Title: git7 – Glucose-insensitive transcription protein 7, Schizosaccharomyces pombe

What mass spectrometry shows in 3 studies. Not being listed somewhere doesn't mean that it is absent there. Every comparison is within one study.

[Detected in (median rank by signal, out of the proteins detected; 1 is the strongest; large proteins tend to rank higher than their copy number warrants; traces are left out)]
  cultured cells | no. 2500 of 3600 (1 study)

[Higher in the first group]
  phosphate-free medium for 8 h vs before starvation — Schizosaccharomyces pombe whole-cell lysates — 1.5x
  phosphate-free medium for 12 h vs before starvation — Schizosaccharomyces pombe whole-cell lysates — 1.4x

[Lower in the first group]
  phosphate starvation for 12 h vs phosphate-replete medium — culture medium of Schizosaccharomyces pombe cells grown in defined synthetic medium for 12 h — 1.7x (n=3)